Title: Human amniotic fluid at about 31-33 versus about 26 weeks of gestation

This compares amniotic fluid from early third-trimester amniocenteses with fluid from about 26 weeks, each sample from a different pregnancy. Albumin was depleted before analysis. The comparison isolates the later part of the gestational change in fluid composition.

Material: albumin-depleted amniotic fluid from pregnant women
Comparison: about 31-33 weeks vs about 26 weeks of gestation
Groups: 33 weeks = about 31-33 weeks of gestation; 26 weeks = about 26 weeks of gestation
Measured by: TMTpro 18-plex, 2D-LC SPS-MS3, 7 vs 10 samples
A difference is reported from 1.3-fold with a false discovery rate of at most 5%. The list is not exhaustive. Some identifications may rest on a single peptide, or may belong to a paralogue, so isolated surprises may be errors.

Of 1367 proteins tested, 94 were higher and 82 lower in “33 weeks” than in “26 weeks”.

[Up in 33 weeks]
symbol,fold,same_direction_in,q
LEG1,14x,7/7,3e-05
ZG16B,4.5x,7/7,0.003
LYZ,3.9x,7/7,0.001
PSG1,3.4x,7/7,0.04
PEBP4,3.2x,7/7,7e-07
CRNN,3.1x,7/7,0.02
LTF,3x,7/7,0.0006
S100A9,3x,7/7,0.002
S100A8,3x,7/7,0.002
SFTPA2,2.7x,7/7,0.002
CSTB,2.6x,7/7,0.0002
PIGR,2.6x,7/7,0.0009
SCGB1A1,2.5x,6/7,0.04
CLCA4,2.4x,4/4,0.004
SCGB1C2,2.4x,5/5,0.02
SERPINB1,2.3x,7/7,0.0002
PSG11,2.3x,7/7,0.0006
LPO,2.2x,6/7,0.004
KLK11,2.2x,4/4,0.001
IL1RN,2.1x,7/7,0.003
FABP5,2.1x,7/7,0.006
NAPSA,2.1x,7/7,0.003
SERPINE1,2.1x,7/7,0.005
PKP1,2x,5/5,0.003
TCN1,2x,7/7,0.009
SFTPD,2x,7/7,0.001
MGAM,2x,6/7,0.007
BPIFB2,2x,6/7,0.008
TXN,1.9x,7/7,0.0006
AHNAK,1.9x,6/7,0.005
VMO1,1.9x,7/7,0.02
ERO1A,1.9x,7/7,0.003
CSH1,1.9x,7/7,0.04
DSG3,1.8x,7/7,0.006
TMPRSS11D,1.8x,7/7,0.006
NUCB2,1.8x,7/7,0.004
ANXA1,1.8x,6/7,0.008
TMPRSS11E,1.7x,7/7,0.04
S100A11,1.7x,7/7,0.001
FAM3D,1.7x,6/7,0.02
SECTM1,1.7x,4/4,0.02
ALDOA,1.7x,7/7,0.004
LALBA,1.7x,6/7,0.03
PSG6,1.7x,7/7,0.005
SUSD2,1.7x,7/7,0.01
MGP,1.6x,4/4,0.03
SERPINB13,1.6x,6/7,0.01
S100A14,1.6x,7/7,0.001
CRABP2,1.6x,7/7,0.003
SIAE,1.6x,7/7,0.003
HSPB1,1.6x,7/7,0.005
PRSS27,1.6x,5/5,0.01
OVOS2,1.6x,6/7,0.02
CTSH,1.6x,6/7,0.03
PSG9,1.6x,7/7,0.01
ADIRF,1.6x,4/4,0.01
NME1,1.6x,5/5,0.03
S100A6,1.6x,5/5,0.02
MUC7,1.5x,7/7,0.03
BLVRB,1.5x,7/7,0.03
ALDOC,1.5x,7/7,0.003
GLG1,1.5x,4/4,0.04
COL8A1,1.5x,7/7,0.03
PLBD2,1.5x,7/7,0.003
C16orf89,1.5x,4/4,0.04
CRISP3,1.5x,7/7,0.03
OS9,1.5x,6/7,0.02
ADAM12,1.5x,6/7,0.04
PGD,1.5x,6/7,0.03
CD59,1.5x,7/7,0.02
ENPEP,1.5x,7/7,0.04
GAA,1.5x,7/7,0.003
UBE2L3,1.5x,7/7,0.005
GDF15,1.5x,7/7,0.03
BPIFB1,1.5x,7/7,0.04
UMOD,1.4x,6/7,0.05
TPI1,1.4x,7/7,0.02
PPIB,1.4x,6/7,0.03
PRDX2,1.4x,5/7,0.04
B3GNT7,1.4x,7/7,0.04
PRDX1,1.4x,7/7,0.02
S100A16,1.4x,5/5,0.02
CTSD,1.4x,7/7,0.006
ENDOU,1.4x,6/7,0.03
SH3BGRL3,1.3x,7/7,0.009
TAGLN2,1.3x,7/7,0.02
GPI,1.3x,7/7,0.05
NPC2,1.3x,7/7,0.03
CRTAC1,1.3x,6/7,0.04
CLTB,1.3x,6/7,0.04
RPS12,1.3x,5/5,0.05
PPL,1.3x,6/7,0.05
DDR1,1.3x,7/7,0.01
UBE2V1,1.3x,7/7,0.03

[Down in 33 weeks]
gene,fold,same_direction_in,q
SI,2.6x,7/7,0.02
CHGA,2.5x,7/7,0.0006
PI3,2.5x,7/7,0.02
CST6,2.4x,7/7,0.0006
DMKN,2.4x,7/7,0.01
COLEC12,2.3x,7/7,0.0005
MEP1A,2.3x,7/7,0.03
CGREF1,2.3x,7/7,0.003
BOC,2.3x,4/4,0.002
OXT,2.1x,7/7,0.005
LOC102723971,2x,4/4,0.02
CYTL1,2x,7/7,0.009
OGN,2x,7/7,0.0007
HAPLN1,2x,6/7,0.04
ITGA1,1.8x,4/4,0.04
COL1A1,1.8x,7/7,0.02
DCBLD1,1.8x,4/4,0.009
CDH15,1.8x,7/7,0.002
NT5E,1.8x,7/7,0.03
MATN3,1.8x,7/7,0.003
IGHV5-10-1,1.8x,4/5,0.05
SPINK5,1.8x,7/7,0.02
ADAMTSL3,1.7x,4/4,0.03
SGCE,1.7x,7/7,0.003
PLTP,1.7x,5/7,0.03
F13A1,1.7x,5/7,0.02
LSP1,1.7x,6/7,0.02
FAM3C,1.7x,7/7,0.003
CCN3,1.7x,7/7,0.007
PYCARD,1.7x,4/4,0.02
FCGR3A,1.7x,4/4,0.02
IGSF1,1.6x,7/7,0.02
FRZB,1.6x,7/7,0.006
DPYSL2,1.6x,7/7,0.006
NBL1,1.6x,7/7,0.002
SCGB3A1,1.6x,7/7,0.003
MFGE8,1.6x,6/7,0.02
SLC38A10,1.5x,4/4,0.02
ATP6AP1,1.5x,7/7,0.01
EFNB2,1.5x,7/7,0.02
CNPY2,1.5x,4/5,0.04
H2BC12,1.5x,7/7,0.01
H2BC11,1.5x,7/7,0.02
CD163,1.5x,5/7,0.04
SUSD5,1.5x,7/7,0.005
LTA4H,1.5x,7/7,0.006
RBP4,1.5x,7/7,0.02
EIF4A2,1.5x,4/4,0.02
ADAMTS4,1.5x,4/4,0.04
DKK3,1.5x,6/7,0.04
ILF3,1.5x,7/7,0.02
MLEC,1.4x,7/7,0.006
COL6A2,1.4x,7/7,0.008
DAG1,1.4x,7/7,0.006
CDON,1.4x,7/7,0.009
MRC2,1.4x,7/7,0.02
YWHAH,1.4x,6/7,0.03
GAS6,1.4x,7/7,0.04
LDHB,1.4x,7/7,0.006
TUBA4A,1.4x,5/7,0.04
HSP90AA1,1.4x,7/7,0.02
MYH9,1.4x,6/7,0.04
TGFBR3,1.4x,7/7,0.004
FAT4,1.4x,7/7,0.02
ANGPTL2,1.4x,7/7,0.04
RAN,1.4x,6/7,0.009
EPPK1,1.4x,7/7,0.03
GSTM3,1.4x,5/5,0.02
PREP,1.3x,4/4,0.04
CD93,1.3x,7/7,0.03
NENF,1.3x,6/7,0.03
VSIG4,1.3x,7/7,0.02
FKBP4,1.3x,4/4,0.04
ACTR2,1.3x,7/7,0.03
ADH5,1.3x,5/5,0.04
MAN1A1,1.3x,7/7,0.03
DLD,1.3x,5/5,0.04
DDAH2,1.3x,7/7,0.05
BST1,1.3x,6/7,0.04
ETF1,1.3x,7/7,0.04
ADGRL1,1.3x,6/7,0.04
NID2,1.3x,7/7,0.02

LEG1 rises most, together with lysozyme, lactotransferrin, S100A8/S100A9, surfactant protein A2 and the placental pregnancy-specific glycoproteins PSG1 and PSG11. Sucrase-isomaltase, meprin A, chromogranin-A and oxytocin-neurophysin are among the proteins that fall.